**Zea mays PMGI_5 (2_3-bisphosphoglycerate-independent phosphoglycerate mutase) [A0A3L6F7N0]**

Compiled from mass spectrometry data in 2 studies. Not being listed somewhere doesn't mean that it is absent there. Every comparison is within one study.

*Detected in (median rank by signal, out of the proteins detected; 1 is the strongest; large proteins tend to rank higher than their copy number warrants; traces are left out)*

- root; #1300 of 5200 (1 study)
- embryo; #890 of 1700 (1 study)
- callus; #830 of 1400 (1 study)